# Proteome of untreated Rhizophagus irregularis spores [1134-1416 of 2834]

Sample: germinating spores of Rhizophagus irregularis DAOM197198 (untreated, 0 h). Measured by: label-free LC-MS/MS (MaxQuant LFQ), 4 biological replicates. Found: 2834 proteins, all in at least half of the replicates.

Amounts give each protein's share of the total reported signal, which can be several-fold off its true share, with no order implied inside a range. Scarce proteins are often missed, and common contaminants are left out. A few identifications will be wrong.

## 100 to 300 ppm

| Gene | Name |
| --- | --- |
| GLOINDRAFT_25074 | SWI/SNF related-matrix-associated actin-dependent regulator of chromatin subfamily C |
| GLOINDRAFT_334534 | Lon protease homolog 2, peroxisomal |
| GLOINDRAFT_349065 | Coiled-coil domain-containing protein 6 |
| GLOIN_2v1475370 | Putative vacuolar protein-sorting protein bro1 |
| GLOIN_2v1476390 | RRM domain-containing protein |
| GLOIN_2v1484109 | ATPase inhibitor |
| GLOIN_2v1485462 | Alpha/beta hydrolase protein |
| GLOIN_2v1492801 | Btb/poz domain-containing protein 9 |
| GLOIN_2v1517697 | Cytoplasm protein |
| GLOIN_2v1538534 | Signal recognition particle subunit SRP68 |
| GLOIN_2v1543797 | Uncharacterized protein |
| GLOIN_2v1564413 | Serine/threonine-protein phosphatase 2B regulatory subunit |
| GLOIN_2v1596810 | Very-long-chain enoyl-CoA reductase |
| GLOIN_2v1616418 | Armadillo-type protein |
| GLOIN_2v1640606 | Umta methyltransferase family protein |
| GLOIN_2v1654121 | Peptidyl-prolyl cis-trans isomerase |
| GLOIN_2v1664026 | Histidinol-phosphate aminotransferase |
| GLOIN_2v1667824 | Glucose-methanol-choline oxidoreductase |
| GLOIN_2v1671594 | DUF7729 domain-containing protein |
| GLOIN_2v1683555 | Serine/threonine-protein phosphatase 5 |
| GLOIN_2v1699756 | Uncharacterized protein |
| GLOIN_2v1721722 | Response regulator receiver protein |
| GLOIN_2v1762614 | Uncharacterized protein |
| GLOIN_2v1850136 | Glutathione S-transferase |
| RIR_0150000 | Mitochondrial fusion and transport protein UGO1 |
| RIR_0207600 | S-(Hydroxymethyl)glutathione dehydrogenase / alcohol dehydrogenase |
| RIR_0428800 | Dihydrolipoamide acetyltransferase component of pyruvate dehydrogenase complex |
| RIR_0743000 | Extracellular dihydrogeodin oxidase/laccase |
| RIR_1080600 | Methionine aminopeptidase 2 |
| RIR_1319100 | Kelch-like protein 17 |
| RIR_1484600 | Uncharacterized protein |
| RIR_1505000 | Uncharacterized protein |
| RIR_1531000 | Crinkler family protein |
| RIR_1810000 | COP9 signalosome complex subunit 8 |
| RIR_2096400 | Crinkler family protein |
| RIR_2341100 | Uncharacterized protein |
| RIR_2350300 | Carboxypeptidase |
| RIR_2357000 | CTP synthase |
| RIR_2418400 | Serine-enriched protein |
| RIR_2524600 | Heme peroxidase, animal |
| RIR_2556000 | Cytoskeletal regulatory protein binding protein, putative |
| RIR_2557300 | DNA ligase |
| RIR_2640100 | Eukaryotic translation initiation factor 1a |
| RIR_2706200 | Eukaryotic translation initiation factor 3 subunit J |
| RIR_2748200 | Serine/threonine protein kinase |
| RIR_2869600 | Putative Multiple inositol-polyphosphate phosphatase / 2,3-bisphosphoglycerate 3-phosphatase |
| RIR_3009000 | Vacuolar protein sorting-associated protein 35 |
| RIR_3018800 | Heat shock protein hsp20/hsp26 |
| RIR_3162700 | Serine/threonine protein phosphatase 5 phosphatase, putative |
| RIR_3253700 | Uncharacterized protein |
| RIR_3321000 | Serine/threonine protein kinase |
| RIR_3462300 | Prokaryote ATPase domain containing protein |
| RIR_3490700 | Small nuclear ribonucleoprotein Sm D3 |

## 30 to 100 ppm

| Gene name | Protein name |
| --- | --- |
| GLOINDRAFT_145685 | Eukaryotic translation initiation factor 2A |
| GLOINDRAFT_301308 | Sporulation associated protein |
| GLOINDRAFT_313095 | ER to Golgi tethering factor uso1 |
| GLOINDRAFT_336393 | Uma2 domain-containing protein |
| GLOINDRAFT_337713 | Replication factor C subunit 3/5 |
| GLOINDRAFT_338249 | Vacuolar calcium ion transporter |
| GLOINDRAFT_340546 | Interferon-induced very large GTPase 1-like |
| GLOINDRAFT_344642 | Integrin alpha FG-GAP repeat containing protein 1 |
| GLOINDRAFT_346094 | Protein disulfide isomerase |
| GLOINDRAFT_347786 | V-type proton ATPase subunit F |
| GLOINDRAFT_6813 | Cdc25 family phosphatase |
| GLOINDRAFT_84356 | Uncharacterized protein |
| GLOINDRAFT_89895 | Chitin deacetylase |
| GLOIN_2v1447324 | Glutathione S-transferase |
| GLOIN_2v1448283 | Phospholipase D1/2 |
| GLOIN_2v1448938 | Molybdopterin synthase catalytic subunit |
| GLOIN_2v1449135 | Amine oxidase |
| GLOIN_2v1463882 | Proteasome interacting protein |
| GLOIN_2v1464482 | Signal recognition particle 54 kDa protein |
| GLOIN_2v1470733 | Tpr repeat protein, ttc27 family |
| GLOIN_2v1470770 | Peptide-n(4)-(N-acetyl-beta-glucosaminyl) asparagine amidase-like |
| GLOIN_2v1475312 | V-type proton ATPase subunit G |
| GLOIN_2v1476324 | Uncharacterized protein |
| GLOIN_2v1482974 | Uncharacterized protein |
| GLOIN_2v1485949 | Short-chain dehydrogenase tic 32, chloroplastic isoform x2 |
| GLOIN_2v1490359 | Methylmalonyl CoA epimerase-like |
| GLOIN_2v1490397 | Putative saccharopine dehydrogenase-like protein |
| GLOIN_2v1493129 | Vacuolar import and degradation protein |
| GLOIN_2v1493534 | Chitin-binding type-4 domain-containing protein |
| GLOIN_2v1494021 | Corrinoid adenosyltransferase |
| GLOIN_2v1497191 | Ribulose-phosphate 3-epimerase |
| GLOIN_2v1515368 | E2 ubiquitin-conjugating protein |
| GLOIN_2v1516979 | Probable vacuolar protein sorting-associated protein 16 homolog |
| GLOIN_2v1517898 | Dolichyl-diphosphooligosaccharide--protein glycosyltransferase subunit 2 |
| GLOIN_2v1518985 | Fumarylacetoacetate hydrolase family protein |
| GLOIN_2v1519929 | Aldo/keto reductase |
| GLOIN_2v1527532 | Actin family |
| GLOIN_2v1529232 | Anthranilate synthase component |
| GLOIN_2v1534100 | Acyltransferase ChoActase/COT/CPT |
| GLOIN_2v1534192 | Dnaj heat shock n-terminal domain-containing protein |
| GLOIN_2v1539895 | Nuclear-enriched ubiquitin-like polyubiquitin-binding protein Dsk2p |
| GLOIN_2v1548196 | Lipopolysaccharide-induced tumor necrosis factor-alpha factor homolog |
| GLOIN_2v1548203 | Lipopolysaccharide-induced tumor necrosis factor-alpha factor |
| GLOIN_2v1554639 | Adenine phosphoribosyltransferase |
| GLOIN_2v1563237 | Nuclear protein localization protein 4 |
| GLOIN_2v1564141 | Putative translation initiation factor eIF-2B subunit delta |
| GLOIN_2v1564924 | Conserved fungal protein |
| GLOIN_2v1565239 | Sec14 cytosolic factor |
| GLOIN_2v1569939 | RNA-binding protein cip2 |
| GLOIN_2v1572508 | BTB domain-containing protein |
| GLOIN_2v1577912 | Delta-aminolevulinic acid dehydratase |
| GLOIN_2v1581843 | Signal peptidase complex catalytic subunit SEC11 |
| GLOIN_2v1582212 | Uncharacterized protein |
| GLOIN_2v1590328 | Malonyl CoA-acyl carrier protein transacylase |
| GLOIN_2v1593654 | ATP-binding cassette, subfamily B (MDR/TAP), member 1 |
| GLOIN_2v1595764 | Pre-mRNA-splicing factor |
| GLOIN_2v1596721 | Chloride channel protein, nucleotide-sensitive, 1a |
| GLOIN_2v1599555 | Ran GTPase binding protein |
| GLOIN_2v1600607 | Glucuronosyltransferase |
| GLOIN_2v1603248 | ADP-ribosylation factor, Arf family |
| GLOIN_2v1605162 | Programmed cell death 6-interacting protein |
| GLOIN_2v1606406 | Prefoldin |
| GLOIN_2v1609901 | SigF-like NTF2-like domain-containing protein |
| GLOIN_2v1611639 | Putative seipin |
| GLOIN_2v1612726 | Ski complex subunit Rec14 |
| GLOIN_2v1623626 | Cullin 4 |
| GLOIN_2v1623823 | Amphiphysin |
| GLOIN_2v1632283 | Histone acetyltransferase type B subunit 2 |
| GLOIN_2v1633013 | Mitochondrial pyruvate carrier |
| GLOIN_2v1634001 | Ml domain-containing protein |
| GLOIN_2v1635118 | Chaperone regulator |
| GLOIN_2v1641403 | DNA helicase |
| GLOIN_2v1649331 | Chaperone regulator |
| GLOIN_2v1649347 | Tetratricopeptide tpr_1 repeat-containing protein |
| GLOIN_2v1654538 | Armadillo-type protein |
| GLOIN_2v1661693 | Tigr01458 family had hydrolase |
| GLOIN_2v1667259 | Actin-binding protein ipp-like |
| GLOIN_2v1668342 | Phosphopantothenate-cysteine ligase |
| GLOIN_2v1676320 | Dihydrofolate reductase |
| GLOIN_2v1676369 | Anthranilate phosphoribosyltransferase |
| GLOIN_2v1678595 | Hsp70 family protein |
| GLOIN_2v1679966 | Ferrochelatase |
| GLOIN_2v1679999 | Dihydroorotase |
| GLOIN_2v1680010 | Calcium/calmodulin-dependent protein kinase kinase |
| GLOIN_2v1681302 | Aldo/keto reductase |
| GLOIN_2v1681610 | NAD-dependent epimerase |
| GLOIN_2v1688267 | Anoctamin-7 |
| GLOIN_2v1689694 | Sam-dependent methyltransferase |
| GLOIN_2v1694488 | Transmembrane 9 superfamily member |
| GLOIN_2v1698266 | 6-phosphofructo-2-kinase |
| GLOIN_2v1700357 | Acetylserotonin methytransferase-like protein |
| GLOIN_2v1703918 | NAD(P)-dependent oxidoreductase |
| GLOIN_2v1707533 | Alpha/Beta hydrolase protein |
| GLOIN_2v1708636 | Uncharacterized protein |
| GLOIN_2v1711591 | Leukotriene A-4 hydrolase |
| GLOIN_2v1717897 | Uncharacterized protein |
| GLOIN_2v1737525 | Exported protein, putative |
| GLOIN_2v1742128 | P-loop containing nucleoside triphosphate hydrolase protein |
| GLOIN_2v1745917 | 3-hydroxyacyl-CoA dehydrogenase / 3-hydroxy-2-methylbutyryl-CoA dehydrogenase |
| GLOIN_2v1753072 | Mannose-6-phosphate isomerase |
| GLOIN_2v1758474 | Translin |
| GLOIN_2v1761758 | AMP-binding enzyme protein |
| GLOIN_2v1765253 | Alpha-soluble NSF attachment protein |
| GLOIN_2v1766703 | Cord and cs domain-containing protein |
| GLOIN_2v1769074 | Four-helix bundle copper-binding protein |
| GLOIN_2v1775834 | Bridging integrator 3 |
| GLOIN_2v1789320 | Golgi membrane protein |
| GLOIN_2v1789573 | Arrestin_N domain-containing protein |
| GLOIN_2v1811821 | Prp8 binding protein |
| GLOIN_2v1846305 | Folic acid and derivative biosynthesis-related protein |
| GLOIN_2v1849693 | Longin-like domain-containing protein |
| GLOIN_2v1868177 | Mynd domain protein |
| GLOIN_2v1869010 | Copper chaperone |
| GLOIN_2v278480 | Aldo-keto reductase |
| GLOIN_2v478863 | Mitochondrial import inner membrane translocase subunit TIM8 |
| RIR_0022900 | Solute carrier family 25 (Mitochondrial phosphate transporter), member 23/24/25/41 |
| RIR_0026000 | Vacuolar calcium ion transporter |
| RIR_0084700 | Uncharacterized protein |
| RIR_0141200 | DnaJ homolog subfamily B member 4 |
| RIR_0204000 | Pep-cterm sorting domain-containing protein |
| RIR_0211300 | Serine/threonine protein kinase |
| RIR_0221900 | Bar-domain-containing protein |
| RIR_0257800 | Putative Ribosome assembly protein RRB1 |
| RIR_0286600 | Dolichyl-diphosphooligosaccharide--protein glycosyltransferase subunit STT3 |
| RIR_0289900 | Upf0187 domain membrane protein |
| RIR_0346400 | Oxidoreductase, 2og-Fe(II) oxygenase family |
| RIR_0349200 | Phosphoribosylaminoimidazole carboxylase ADE2 |
| RIR_0349300 | Phosphoribosylaminoimidazole carboxylase ADE2 |
| RIR_0423800 | Septin-like protein spn3 |
| RIR_0430900 | Uncharacterized protein |
| RIR_0433100 | Vesicle transport through interaction with t-SNAREs 1 |
| RIR_0491200 | Isovaleryl-CoA dehydrogenase 2, mitochondrial |
| RIR_0521400 | Nitrilase-like protein |
| RIR_0524900 | Tyrosyl-DNA phosphodiesterase 1 |
| RIR_0618100 | Oxysterol-binding protein osh7p |
| RIR_0649400 | Superkiller protein 3 |
| RIR_0672300 | Rho guanine nucleotide exchange factor |
| RIR_0677800 | Ubiquitin-ribosomal 40S subunit protein S31 fusion protein |
| RIR_0697600 | Kelch repeat protein |
| RIR_0720300 | KH_dom_type_1 domain-containing protein |
| RIR_0757000 | Uncharacterized protein |
| RIR_0762900 | Hypothetical psp1-like protein |
| RIR_0801800 | E3 ubiquitin-protein ligase rnf213-like |
| RIR_0803400 | Uncharacterized protein |
| RIR_0852000 | Choline dehydrogenase |
| RIR_0853700 | NADH dehydrogenase (Ubiquinone) 1 beta subcomplex subunit 8 |
| RIR_0855200 | Uncharacterized protein |
| RIR_1009300 | DNA damage-inducible protein 1 |
| RIR_1062000 | Meiotic RNA-binding protein 1 |
| RIR_1087300 | DNA replication complex GINS protein PSF2 |
| RIR_1088300 | Protein serine/threonine phosphatase 4 regulatory subunit 1 |
| RIR_1175100 | Dynamin 1-like protein |
| RIR_1243800 | General transcriptional repressor |
| RIR_1244400 | Cdc50-like protein |
| RIR_1253500 | Acyl-coenzyme A oxidase |
| RIR_1272400 | Ubiquitin-domain-containing protein |
| RIR_1274000 | 6-phosphofructo-2-kinase |
| RIR_1375400 | Periplasmic divalent cation tolerance protein |
| RIR_1379800 | FACT complex subunit POB3 |
| RIR_1380300 | Tpr repeat protein, meiotically spliced |
| RIR_1454700 | Btb/poz domain containing protein |
| RIR_1483500 | Uncharacterized protein |
| RIR_1584000 | Endochitinase 1 |
| RIR_1584200 | E3 ubiquitin-protein ligase rnf213-like |
| RIR_1596400 | E2 ubiquitin-conjugating enzyme |
| RIR_1598000 | Nuclear pore complex protein |
| RIR_1669000 | E3 ubiquitin-protein ligase PEP5 |
| RIR_1690100 | Ubiquitin conjugation factor E4 |
| RIR_1697200 | Stress protein ddr48 |
| RIR_1727900 | Uncharacterized protein |
| RIR_1777700 | Uncharacterized protein |
| RIR_1804000 | RNA-binding protein nrd1 |
| RIR_1806500 | Pre-mRNA-processing factor 39 |
| RIR_1850100 | Hexaprenyldihydroxybenzoate methyltransferase |
| RIR_1906800 | Biotin synthase |
| RIR_1958000 | DNA topoisomerase I |
| RIR_1983300 | High-mobility group non-histone protein |
| RIR_1991700 | Arm repeat-containing protein |
| RIR_1992000 | Acetolactate synthase I/II/III large subunit |
| RIR_1996600 | 3-hydroxyisobutyryl-CoA hydrolase, mitochondrial |
| RIR_2028600 | Endopeptidase |
| RIR_2045900 | Cell cycle arrest in response to pheromone-related protein |
| RIR_2073700 | Ubiquitin-conjugating enzyme E2 Q |
| RIR_2123200 | Ser/thr protein phosphatase family protein |
| RIR_2183600 | Translation machinery-associated protein 20 |
| RIR_2186700 | Geranylgeranyl diphosphate synthase, type III |
| RIR_2190300 | NAD-dependent deacetylase sirtuin 2 |
| RIR_2246300 | High-mobility group non-histone protein |
| RIR_2335800 | Serine/threonine protein kinase |
| RIR_2340300 | Acylpyruvate hydrolase |
| RIR_2365300 | Expressed protein |
| RIR_2389800 | Uncharacterized protein |
| RIR_2451000 | Apolipoprotein n-acyltransferase |
| RIR_2455500 | Alpha glucosidase II, alpha |
| RIR_2514700 | Acetyltransferase |
| RIR_2539100 | T-snare |
| RIR_2546400 | Mevalonate kinase |
| RIR_2578800 | Galactinol synthase |
| RIR_2583600 | HTH myb-type domain-containing protein |
| RIR_2607800 | Mitochondrial pyruvate carrier |
| RIR_2658400 | Gtp1/obg developmentally regulated GTP-binding protein |
| RIR_2659500 | HTH APSES-type domain-containing protein |
| RIR_2713600 | Calcium transporting P-type ATPase type |
| RIR_2719200 | L-aminoadipate-semialdehyde dehydrogenase |
| RIR_2728900 | Uncharacterized protein |
| RIR_2745800 | Serine peptidase, family s28 |
| RIR_2776100 | Selenoprotein w |
| RIR_2827300 | Uncharacterized protein |
| RIR_2844200 | C2 domain protein |
| RIR_2882100 | MEMO1 family protein |
| RIR_2918100 | Pap2 phosphatidic acid phosphatase |
| RIR_2948900 | Serine/threonine protein kinase |
| RIR_2983400 | Calmodulin-dependent protein kinase |
| RIR_3083700 | ATP-dependent DNA helicase 2 subunit 2 |
| RIR_3251500 | DNA-dependent protein kinase catalytic subunit |
| RIR_3251900 | Eukaryotic translation initiation factor 5 |
| RIR_3253500 | Uncharacterized protein |
| RIR_3275800 | Protein TIF31 |
| RIR_3304400 | Hsp70 nucleotide exchange factor |
| RIR_3304600 | Sh3 domain-containing kinase-binding protein 1 |
| RIR_3441500 | Inositol-1-monophosphatase |
| RIR_3454700 | Coatomer subunit gamma |
| RIR_3455100 | Sorting nexin (Predicted) |
| RIR_3459000 | Ubiquitin carboxyl-terminal hydrolase |
| RIR_3480800 | Pre-mRNA-splicing factor syf1 |
| RIR_3483300 | Duf1688 family protein |
| RIR_3502200 | Uncharacterized protein |
| RIR_3522500 | THO complex subunit 4 |
| RIR_3522800 | Tryptophanyl-tRNA synthetase |
| RIR_3533000 | Lysophospholipase |